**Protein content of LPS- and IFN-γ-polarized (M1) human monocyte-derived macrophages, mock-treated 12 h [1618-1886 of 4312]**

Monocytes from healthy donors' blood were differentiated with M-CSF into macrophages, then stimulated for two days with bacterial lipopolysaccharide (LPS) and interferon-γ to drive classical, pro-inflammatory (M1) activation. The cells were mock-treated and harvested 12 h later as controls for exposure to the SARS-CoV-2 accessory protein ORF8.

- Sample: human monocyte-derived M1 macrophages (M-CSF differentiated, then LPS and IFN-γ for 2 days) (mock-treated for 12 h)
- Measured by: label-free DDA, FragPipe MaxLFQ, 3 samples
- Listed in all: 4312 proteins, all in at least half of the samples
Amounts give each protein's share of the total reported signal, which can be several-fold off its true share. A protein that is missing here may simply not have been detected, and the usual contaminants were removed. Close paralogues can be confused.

| rank | gene name | protein | abundance (ppm) | detected in |
| --- | --- | --- | --- | --- |
| 1618 | HK2 | Hexokinase-2 | 68 | 3/3 |
| 1619 | SARS2 | Serine--tRNA ligase, mitochondrial | 68 | 3/3 |
| 1620 | TARDBP | TAR DNA-binding protein 43 | 67 | 3/3 |
| 1621 | NFU1 | NFU1 iron-sulfur cluster scaffold homolog, mitochondrial | 67 | 3/3 |
| 1622 | ESYT2 | Extended synaptotagmin-2 | 67 | 3/3 |
| 1623 | AGPAT3 | 1-acyl-sn-glycerol-3-phosphate acyltransferase gamma | 67 | 3/3 |
| 1624 | ARHGAP45 | Rho GTPase-activating protein 45 | 67 | 3/3 |
| 1625 | TBCA | Tubulin-specific chaperone A | 67 | 3/3 |
| 1626 | CHMP6 | Charged multivesicular body protein 6 | 67 | 3/3 |
| 1627 | SRP9 | Signal recognition particle 9 kDa protein | 67 | 3/3 |
| 1628 | PNPT1 | Polyribonucleotide nucleotidyltransferase 1, mitochondrial | 67 | 3/3 |
| 1629 | NCOA4 | Nuclear receptor coactivator 4 | 67 | 3/3 |
| 1630 | U2AF1 | Splicing factor U2AF 35 kDa subunit | 67 | 3/3 |
| 1631 | CSNK2A1 | Casein kinase II subunit alpha | 67 | 3/3 |
| 1632 | SNX1 | Sorting nexin-1 | 67 | 3/3 |
| 1633 | GYG1 | Glycogenin-1 | 67 | 3/3 |
| 1634 | TBC1D15 | TBC1 domain family member 15 | 67 | 3/3 |
| 1635 | PPP1CB | Serine/threonine-protein phosphatase PP1-beta catalytic subunit | 67 | 3/3 |
| 1636 | CHD4 | Chromodomain-helicase-DNA-binding protein 4 | 67 | 3/3 |
| 1637 | DCTN1 | Dynactin subunit 1 | 67 | 3/3 |
| 1638 | LHFPL2 | LHFPL tetraspan subfamily member 2 protein | 67 | 3/3 |
| 1639 | ACP1 | Low molecular weight phosphotyrosine protein phosphatase | 67 | 3/3 |
| 1640 | SRSF10 | Serine/arginine-rich splicing factor 10 | 66 | 3/3 |
| 1641 | CCDC93 | Coiled-coil domain-containing protein 93 | 66 | 3/3 |
| 1642 | BAK1 | Bcl-2 homologous antagonist/killer | 66 | 3/3 |
| 1643 | CD46 | Membrane cofactor protein | 66 | 3/3 |
| 1644 | SNX27 | Sorting nexin-27 | 66 | 3/3 |
| 1645 | ADA2 | Adenosine deaminase 2 | 66 | 3/3 |
| 1646 | FECH | Ferrochelatase, mitochondrial | 66 | 3/3 |
| 1647 | PTRH2 | Peptidyl-tRNA hydrolase 2, mitochondrial | 66 | 3/3 |
| 1648 | PRDX2 | Peroxiredoxin-2 | 66 | 3/3 |
| 1649 | ARAP1 | Arf-GAP with Rho-GAP domain, ANK repeat and PH domain-containing protein 1 | 66 | 3/3 |
| 1650 | AGFG1 | Arf-GAP domain and FG repeat-containing protein 1 | 66 | 3/3 |
| 1651 | PON2 | Serum paraoxonase/arylesterase 2 | 66 | 3/3 |
| 1652 | IDH3G | Isocitrate dehydrogenase [NAD] subunit gamma, mitochondrial | 66 | 3/3 |
| 1653 | FCN1 | Ficolin-1 | 66 | 3/3 |
| 1654 | AP3B1 | AP-3 complex subunit beta-1 | 65 | 3/3 |
| 1655 | CMTM7 | CKLF-like MARVEL transmembrane domain-containing protein 7 | 65 | 3/3 |
| 1656 | ALAS1 | 5-aminolevulinate synthase, non-specific, mitochondrial | 65 | 3/3 |
| 1657 | PYGL | Glycogen phosphorylase, liver form | 65 | 3/3 |
| 1658 | BST2 | Bone marrow stromal antigen 2 | 65 | 3/3 |
| 1659 | CNN2 | Calponin-2 | 65 | 3/3 |
| 1660 | ANP32E | Acidic leucine-rich nuclear phosphoprotein 32 family member E | 65 | 3/3 |
| 1661 | POLR2B | DNA-directed RNA polymerase II subunit RPB2 | 65 | 3/3 |
| 1662 | TMEM11 | Transmembrane protein 11, mitochondrial | 65 | 3/3 |
| 1663 | ACSS1 | Acetyl-coenzyme A synthetase 2-like, mitochondrial | 65 | 3/3 |
| 1664 | ERLEC1 | Endoplasmic reticulum lectin 1 | 65 | 3/3 |
| 1665 | STING1 | Stimulator of interferon genes protein | 65 | 3/3 |
| 1666 | PPP1CC | Serine/threonine-protein phosphatase PP1-gamma catalytic subunit | 65 | 3/3 |
| 1667 | RUVBL1 | RuvB-like 1 | 64 | 3/3 |
| 1668 | DARS2 | Aspartate--tRNA ligase, mitochondrial | 64 | 3/3 |
| 1669 | SRP54 | Signal recognition particle subunit SRP54 | 64 | 3/3 |
| 1670 | MFF | Mitochondrial fission factor | 64 | 3/3 |
| 1671 | EXOSC10 | Exosome complex component 10 | 64 | 3/3 |
| 1672 | LEMD2 | LEM domain-containing protein 2 | 64 | 3/3 |
| 1673 | SYNJ2BP | Synaptojanin-2-binding protein | 64 | 3/3 |
| 1674 | SCAMP4 | Secretory carrier-associated membrane protein 4 | 64 | 3/3 |
| 1675 | MFN2 | Mitofusin-2 | 64 | 3/3 |
| 1676 | CMPK2 | UMP-CMP kinase 2, mitochondrial | 64 | 3/3 |
| 1677 | PLEKHB2 | Pleckstrin homology domain-containing family B member 2 | 64 | 3/3 |
| 1678 | POFUT1 | GDP-fucose protein O-fucosyltransferase 1 | 64 | 3/3 |
| 1679 | TUBB1 | Tubulin beta-1 chain | 64 | 3/3 |
| 1680 | FKBP4 | Peptidyl-prolyl cis-trans isomerase FKBP4 | 64 | 3/3 |
| 1681 | SRP14 | Signal recognition particle 14 kDa protein | 64 | 3/3 |
| 1682 | UBE2V2 | Ubiquitin-conjugating enzyme E2 variant 2 | 64 | 3/3 |
| 1683 | GHDC | GH3 domain-containing protein | 63 | 3/3 |
| 1684 | MCU | Calcium uniporter protein, mitochondrial | 63 | 3/3 |
| 1685 | TMEM30A | Cell cycle control protein 50A | 63 | 3/3 |
| 1686 | MBP | Myelin basic protein | 63 | 3/3 |
| 1687 | MAP2K3 | Dual specificity mitogen-activated protein kinase kinase 3 | 63 | 3/3 |
| 1688 | HS2ST1 | Heparan sulfate 2-O-sulfotransferase 1 | 63 | 3/3 |
| 1689 | ALDH5A1 | Succinate-semialdehyde dehydrogenase, mitochondrial | 63 | 3/3 |
| 1690 | SIDT2 | SID1 transmembrane family member 2 | 63 | 3/3 |
| 1691 | KIF1B | Kinesin-like protein KIF1B | 63 | 3/3 |
| 1692 | MAVS | Mitochondrial antiviral-signaling protein | 63 | 3/3 |
| 1693 | LNPK | Endoplasmic reticulum junction formation protein lunapark | 63 | 3/3 |
| 1694 | YARS1 | Tyrosine--tRNA ligase, cytoplasmic | 63 | 3/3 |
| 1695 | SNX18 | Sorting nexin-18 | 63 | 3/3 |
| 1696 | TBL2 | Transducin beta-like protein 2 | 63 | 3/3 |
| 1697 | SLC15A3 | Solute carrier family 15 member 3 | 63 | 3/3 |
| 1698 | COPS6 | COP9 signalosome complex subunit 6 | 62 | 3/3 |
| 1699 | RPA1 | Replication protein A 70 kDa DNA-binding subunit | 62 | 3/3 |
| 1700 | DNAJA2 | DnaJ homolog subfamily A member 2 | 62 | 3/3 |
| 1701 | EIF3CL | Eukaryotic translation initiation factor 3 subunit C-like protein | 62 | 3/3 |
| 1702 | MMGT1 | ER membrane protein complex subunit 5 | 62 | 3/3 |
| 1703 | HINT3 | Adenosine 5'-monophosphoramidase HINT3 | 62 | 3/3 |
| 1704 | NT5C2 | Cytosolic purine 5'-nucleotidase | 62 | 3/3 |
| 1705 | RAB3GAP2 | Rab3 GTPase-activating protein non-catalytic subunit | 62 | 3/3 |
| 1706 | VAMP7 | Vesicle-associated membrane protein 7 | 62 | 3/3 |
| 1707 | LRRC25 | Leucine-rich repeat-containing protein 25 | 62 | 3/3 |
| 1708 | HNRNPH3 | Heterogeneous nuclear ribonucleoprotein H3 | 62 | 3/3 |
| 1709 | SEC23A | Protein transport protein Sec23A | 62 | 3/3 |
| 1710 | USP14 | Ubiquitin carboxyl-terminal hydrolase 14 | 62 | 3/3 |
| 1711 | CAND1 | Cullin-associated NEDD8-dissociated protein 1 | 61 | 3/3 |
| 1712 | CTSG | Cathepsin G | 61 | 3/3 |
| 1713 | USP7 | Ubiquitin carboxyl-terminal hydrolase 7 | 61 | 3/3 |
| 1714 | ARGLU1 | Arginine and glutamate-rich protein 1 | 61 | 3/3 |
| 1715 | FLNB | Filamin-B | 61 | 3/3 |
| 1716 | SNRPGP15 | Putative small nuclear ribonucleoprotein G-like protein 15 | 61 | 3/3 |
| 1717 | DGLUCY | D-glutamate cyclase, mitochondrial | 61 | 3/3 |
| 1718 | DDX39A | ATP-dependent RNA helicase DDX39A | 61 | 3/3 |
| 1719 | RPL36 | Large ribosomal subunit protein eL36 | 61 | 3/3 |
| 1720 | DCXR | L-xylulose reductase | 61 | 3/3 |
| 1721 | PDHX | Pyruvate dehydrogenase protein X component, mitochondrial | 61 | 3/3 |
| 1722 | PLEKHO1 | Pleckstrin homology domain-containing family O member 1 | 61 | 3/3 |
| 1723 | CAPRIN1 | Caprin-1 | 61 | 3/3 |
| 1724 | SYVN1 | E3 ubiquitin-protein ligase synoviolin | 61 | 3/3 |
| 1725 | SUPT16H | FACT complex subunit SPT16 | 61 | 3/3 |
| 1726 | TXNDC17 | Thioredoxin domain-containing protein 17 | 61 | 3/3 |
| 1727 | TRIM21 | E3 ubiquitin-protein ligase TRIM21 | 61 | 3/3 |
| 1728 | BTF3L4 | Transcription factor BTF3 homolog 4 | 61 | 3/3 |
| 1729 | TMX4 | Thioredoxin-related transmembrane protein 4 | 61 | 3/3 |
| 1730 | SRRT | Serrate RNA effector molecule homolog | 60 | 3/3 |
| 1731 | KPNA6 | Importin subunit alpha-7 | 60 | 3/3 |
| 1732 | HMGN2 | Non-histone chromosomal protein HMG-17 | 60 | 3/3 |
| 1733 | CMKLR1 | Chemerin-like receptor 1 | 60 | 3/3 |
| 1734 | ABCD3 | ATP-binding cassette sub-family D member 3 | 60 | 3/3 |
| 1735 | GP9 | Platelet glycoprotein IX | 60 | 3/3 |
| 1736 | ATG3 | Ubiquitin-like-conjugating enzyme ATG3 | 60 | 3/3 |
| 1737 | ABHD3 | Phospholipase ABHD3 | 60 | 3/3 |
| 1738 | ABR | Active breakpoint cluster region-related protein | 60 | 3/3 |
| 1739 | BCAP29 | B-cell receptor-associated protein 29 | 60 | 3/3 |
| 1740 | TMT1A | Thiol S-methyltransferase TMT1A | 60 | 3/3 |
| 1741 | MPZL1 | Myelin protein zero-like protein 1 | 60 | 3/3 |
| 1742 | STRIP1 | Striatin-interacting protein 1 | 59 | 3/3 |
| 1743 | CRYZ | Quinone oxidoreductase | 59 | 3/3 |
| 1744 | EMC10 | ER membrane protein complex subunit 10 | 59 | 3/3 |
| 1745 | ECI2 | Enoyl-CoA delta isomerase 2 | 59 | 3/3 |
| 1746 | PGAM5 | Serine/threonine-protein phosphatase PGAM5, mitochondrial | 59 | 3/3 |
| 1747 | MICAL1 | [F-actin]-monooxygenase MICAL1 | 59 | 3/3 |
| 1748 | NFS1 | Cysteine desulfurase | 59 | 3/3 |
| 1749 | DPP3 | Dipeptidyl peptidase 3 | 59 | 3/3 |
| 1750 | MAT2A | S-adenosylmethionine synthase isoform type-2 | 59 | 3/3 |
| 1751 | SNTB1 | Beta-1-syntrophin | 59 | 3/3 |
| 1752 | VPS26A | Vacuolar protein sorting-associated protein 26A | 59 | 3/3 |
| 1753 | PIP4K2A | Phosphatidylinositol 5-phosphate 4-kinase type-2 alpha | 59 | 3/3 |
| 1754 | CSRP1 | Cysteine and glycine-rich protein 1 | 59 | 3/3 |
| 1755 | PITRM1 | Presequence protease, mitochondrial | 59 | 3/3 |
| 1756 | HDAC2 | Histone deacetylase 2 | 59 | 3/3 |
| 1757 | SLC15A4 | Solute carrier family 15 member 4 | 59 | 3/3 |
| 1758 | EDEM2 | ER degradation-enhancing alpha-mannosidase-like protein 2 | 59 | 3/3 |
| 1759 | MINK1 | Misshapen-like kinase 1 | 59 | 3/3 |
| 1760 | PREB | Guanine nucleotide-exchange factor SEC12 | 59 | 3/3 |
| 1761 | KRAS | GTPase KRas | 59 | 3/3 |
| 1762 | EXOC7 | Exocyst complex component 7 | 58 | 3/3 |
| 1763 | MTX2 | Metaxin-2 | 58 | 3/3 |
| 1764 | INPPL1 | Phosphatidylinositol 3,4,5-trisphosphate 5-phosphatase 2 | 58 | 3/3 |
| 1765 | STX5 | Syntaxin-5 | 58 | 3/3 |
| 1766 | CTBP1 | C-terminal-binding protein 1 | 58 | 3/3 |
| 1767 | ZC3H18 | Zinc finger CCCH domain-containing protein 18 | 58 | 3/3 |
| 1768 | HK3 | Hexokinase-3 | 58 | 3/3 |
| 1769 | FLVCR2 | Choline/ethanolamine transporter FLVCR2 | 58 | 3/3 |
| 1770 | HMGN4 | High mobility group nucleosome-binding domain-containing protein 4 | 58 | 3/3 |
| 1771 | CEPT1 | Choline/ethanolaminephosphotransferase 1 | 58 | 3/3 |
| 1772 | KIAA2013 | Uncharacterized protein KIAA2013 | 58 | 3/3 |
| 1773 | SEL1L | Protein sel-1 homolog 1 | 58 | 3/3 |
| 1774 | EIF3F | Eukaryotic translation initiation factor 3 subunit F | 58 | 3/3 |
| 1775 | TRIM47 | E3 ubiquitin-protein ligase TRIM47 | 57 | 3/3 |
| 1776 | GGH | Gamma-glutamyl hydrolase | 57 | 3/3 |
| 1777 | SNRNP40 | U5 small nuclear ribonucleoprotein 40 kDa protein | 57 | 3/3 |
| 1778 | STAT5A | Signal transducer and activator of transcription 5A | 57 | 3/3 |
| 1779 | TOP2B | DNA topoisomerase 2-beta | 57 | 3/3 |
| 1780 | VSIR | V-type immunoglobulin domain-containing suppressor of T-cell activation | 57 | 3/3 |
| 1781 | SMC1A | Structural maintenance of chromosomes protein 1A | 57 | 3/3 |
| 1782 | NUMA1 | Nuclear mitotic apparatus protein 1 | 57 | 3/3 |
| 1783 | EIF5 | Eukaryotic translation initiation factor 5 | 57 | 3/3 |
| 1784 | UAP1L1 | UDP-N-acetylhexosamine pyrophosphorylase-like protein 1 | 57 | 3/3 |
| 1785 | PYGB | Glycogen phosphorylase, brain form | 57 | 3/3 |
| 1786 | GFPT1 | Glutamine--fructose-6-phosphate aminotransferase [isomerizing] 1 | 57 | 3/3 |
| 1787 | ANXA13 | Annexin A13 | 57 | 3/3 |
| 1788 | EIF4H | Eukaryotic translation initiation factor 4H | 57 | 3/3 |
| 1789 | GSPT2 | Eukaryotic peptide chain release factor GTP-binding subunit ERF3B | 57 | 2/3 |
| 1790 | UXS1 | UDP-glucuronic acid decarboxylase 1 | 57 | 3/3 |
| 1791 | OXSR1 | Serine/threonine-protein kinase OSR1 | 57 | 3/3 |
| 1792 | VKORC1L1 | Vitamin K epoxide reductase complex subunit 1-like protein 1 | 57 | 3/3 |
| 1793 | CNNM4 | Metal transporter CNNM4 | 57 | 3/3 |
| 1794 | TACC1 | Transforming acidic coiled-coil-containing protein 1 | 56 | 3/3 |
| 1795 | TPST2 | Protein-tyrosine sulfotransferase 2 | 56 | 3/3 |
| 1796 | PSME3 | Proteasome activator complex subunit 3 | 56 | 3/3 |
| 1797 | PLXNC1 | Plexin-C1 | 56 | 3/3 |
| 1798 | ITPRIP | Inositol 1,4,5-trisphosphate receptor-interacting protein | 56 | 3/3 |
| 1799 | POLDIP2 | Polymerase delta-interacting protein 2 | 56 | 3/3 |
| 1800 | OSBPL8 | Oxysterol-binding protein-related protein 8 | 56 | 3/3 |
| 1801 | RHEB | GTP-binding protein Rheb | 56 | 3/3 |
| 1802 | CYP20A1 | Cytochrome P450 20A1 | 56 | 3/3 |
| 1803 | NRP2 | Neuropilin-2 | 56 | 3/3 |
| 1804 | RO60 | RNA-binding protein RO60 | 56 | 3/3 |
| 1805 | EHBP1L1 | EH domain-binding protein 1-like protein 1 | 56 | 3/3 |
| 1806 | PDLIM5 | PDZ and LIM domain protein 5 | 56 | 3/3 |
| 1807 | COX7C | Cytochrome c oxidase subunit 7C, mitochondrial | 56 | 3/3 |
| 1808 | PNPLA6 | Patatin-like phospholipase domain-containing protein 6 | 56 | 3/3 |
| 1809 | TCERG1 | Transcription elongation regulator 1 | 56 | 3/3 |
| 1810 | MYO18A | Unconventional myosin-XVIIIa | 56 | 3/3 |
| 1811 | BOLA2 | BolA-like protein 2 | 56 | 3/3 |
| 1812 | CCDC22 | Coiled-coil domain-containing protein 22 | 56 | 3/3 |
| 1813 | CCAR2 | Cell cycle and apoptosis regulator protein 2 | 55 | 3/3 |
| 1814 | MAGOH | Protein mago nashi homolog | 55 | 3/3 |
| 1815 | OS9 | Protein OS-9 | 55 | 3/3 |
| 1816 | SASH3 | SAM and SH3 domain-containing protein 3 | 55 | 3/3 |
| 1817 | MMRN1 | Multimerin-1 | 55 | 3/3 |
| 1818 | CD99L2 | CD99 antigen-like protein 2 | 55 | 3/3 |
| 1819 | EMC7 | Endoplasmic reticulum membrane protein complex subunit 7 | 55 | 3/3 |
| 1820 | CHI3L1 | Chitinase-3-like protein 1 | 55 | 3/3 |
| 1821 | SRI | Sorcin | 55 | 3/3 |
| 1822 | CACYBP | Calcyclin-binding protein | 55 | 3/3 |
| 1823 | ETF1 | Eukaryotic peptide chain release factor subunit 1 | 55 | 3/3 |
| 1824 | GTPBP4 | GTP-binding protein 4 | 55 | 3/3 |
| 1825 | IER3IP1 | Immediate early response 3-interacting protein 1 | 55 | 3/3 |
| 1826 | PCCA | Propionyl-CoA carboxylase alpha chain, mitochondrial | 55 | 3/3 |
| 1827 | LMF2 | Lipase maturation factor 2 | 55 | 3/3 |
| 1828 | MOSPD2 | Motile sperm domain-containing protein 2 | 55 | 3/3 |
| 1829 | DDX24 | ATP-dependent RNA helicase DDX24 | 55 | 3/3 |
| 1830 | SFXN1 | Sideroflexin-1 | 55 | 3/3 |
| 1831 | GCH1 | GTP cyclohydrolase 1 | 55 | 3/3 |
| 1832 | JAGN1 | Protein jagunal homolog 1 | 54 | 3/3 |
| 1833 | EIF6 | Eukaryotic translation initiation factor 6 | 54 | 3/3 |
| 1834 | TOR1AIP2 | Torsin-1A-interacting protein 2 | 54 | 3/3 |
| 1835 | CELF2 | CUGBP Elav-like family member 2 | 54 | 3/3 |
| 1836 | EIF2AK2 | Interferon-induced, double-stranded RNA-activated protein kinase | 54 | 3/3 |
| 1837 | PSPC1 | Paraspeckle component 1 | 54 | 3/3 |
| 1838 | TFG | Protein TFG | 54 | 3/3 |
| 1839 | NUP210 | Nuclear pore membrane glycoprotein 210 | 54 | 3/3 |
| 1840 | ATOX1 | Copper transport protein ATOX1 | 54 | 3/3 |
| 1841 | MAP2K2 | Dual specificity mitogen-activated protein kinase kinase 2 | 54 | 3/3 |
| 1842 | STAT3 | Signal transducer and activator of transcription 3 | 54 | 3/3 |
| 1843 | AMPD3 | AMP deaminase 3 | 54 | 3/3 |
| 1844 | KDELR1 | ER lumen protein-retaining receptor 1 | 54 | 2/3 |
| 1845 | TRNT1 | CCA tRNA nucleotidyltransferase 1, mitochondrial | 54 | 3/3 |
| 1846 | TXNL1 | Thioredoxin-like protein 1 | 54 | 3/3 |
| 1847 | ABCD1 | ATP-binding cassette sub-family D member 1 | 54 | 3/3 |
| 1848 | MICOS10 | MICOS complex subunit MIC10 | 54 | 3/3 |
| 1849 | DDX21 | Nucleolar RNA helicase 2 | 54 | 3/3 |
| 1850 | EXOC1 | Exocyst complex component 1 | 54 | 3/3 |
| 1851 | MAPK14 | Mitogen-activated protein kinase 14 | 54 | 3/3 |
| 1852 | EML4 | Echinoderm microtubule-associated protein-like 4 | 54 | 3/3 |
| 1853 | FABP3 | Fatty acid-binding protein, heart | 54 | 3/3 |
| 1854 | PBDC1 | Protein PBDC1 | 54 | 3/3 |
| 1855 | RUVBL2 | RuvB-like 2 | 54 | 3/3 |
| 1856 | GLRX5 | Glutaredoxin-related protein 5, mitochondrial | 54 | 3/3 |
| 1857 | SLC11A1 | Natural resistance-associated macrophage protein 1 | 54 | 3/3 |
| 1858 | OGFRL1 | Opioid growth factor receptor-like protein 1 | 54 | 3/3 |
| 1859 | LAIR1 | Leukocyte-associated immunoglobulin-like receptor 1 | 53 | 3/3 |
| 1860 | SPRYD4 | SPRY domain-containing protein 4 | 53 | 3/3 |
| 1861 | ARMC10 | Armadillo repeat-containing protein 10 | 53 | 3/3 |
| 1862 | SPARC | SPARC | 53 | 3/3 |
| 1863 | SMS | Spermine synthase | 53 | 3/3 |
| 1864 | ETFDH | Electron transfer flavoprotein-ubiquinone oxidoreductase, mitochondrial | 53 | 3/3 |
| 1865 | GDI1 | Rab GDP dissociation inhibitor alpha | 53 | 3/3 |
| 1866 | ARHGAP4 | Rho GTPase-activating protein 4 | 53 | 3/3 |
| 1867 | PPIG | Peptidyl-prolyl cis-trans isomerase G | 53 | 3/3 |
| 1868 | NUDT21 | Cleavage and polyadenylation specificity factor subunit 5 | 53 | 3/3 |
| 1869 | ENG | Endoglin | 53 | 3/3 |
| 1870 | MRPS22 | Small ribosomal subunit protein mS22 | 53 | 3/3 |
| 1871 | NDUFA6 | NADH dehydrogenase [ubiquinone] 1 alpha subcomplex subunit 6 | 53 | 3/3 |
| 1872 | ADSS2 | Adenylosuccinate synthetase isozyme 2 | 53 | 3/3 |
| 1873 | SRPK2 | SRSF protein kinase 2 | 53 | 3/3 |
| 1874 | SCARB1 | Scavenger receptor class B member 1 | 53 | 3/3 |
| 1875 | PARP4 | Protein mono-ADP-ribosyltransferase PARP4 | 53 | 3/3 |
| 1876 | SLC1A3 | Excitatory amino acid transporter 1 | 53 | 3/3 |
| 1877 | SMU1 | WD40 repeat-containing protein SMU1 | 52 | 3/3 |
| 1878 | EMC8 | ER membrane protein complex subunit 8 | 52 | 3/3 |
| 1879 | ANO6 | Anoctamin-6 | 52 | 3/3 |
| 1880 | MSR1 | Macrophage scavenger receptor types I and II | 52 | 3/3 |
| 1881 | DIAPH1 | Protein diaphanous homolog 1 | 52 | 3/3 |
| 1882 | TRA2A | Transformer-2 protein homolog alpha | 52 | 3/3 |
| 1883 | UBE2N | Ubiquitin-conjugating enzyme E2 N | 52 | 3/3 |
| 1884 | TMEM50A | Transmembrane protein 50A | 52 | 3/3 |
| 1885 | WDR11 | WD repeat-containing protein 11 | 52 | 3/3 |
| 1886 | ALG5 | Dolichyl-phosphate beta-glucosyltransferase | 52 | 3/3 |